dinG ATP-dependent DNA helicase DinG, Pseudomonas aeruginosa

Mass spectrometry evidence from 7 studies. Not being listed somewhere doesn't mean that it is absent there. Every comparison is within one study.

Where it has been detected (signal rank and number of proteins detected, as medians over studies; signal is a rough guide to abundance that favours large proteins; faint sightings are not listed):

• cultured cells (Pseudomonas aeruginosa with Pseudomonas phage WCHPA-P1): rank 1100 of 3400 (1 study)
• cultured cells (Pseudomonas aeruginosa with Pseudomonas phage phiKZ): rank 1400 of 3300 (1 study)
• cultured cells: rank 1900 of 3600 (6 studies, 1300 to 2600)

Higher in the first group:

• nutrient-replete growth vs 48 h nitrogen starvation, in Pseudomonas aeruginosa UCBPP-PA14 cells in MOPS minimal medium: 2.5× (n=4)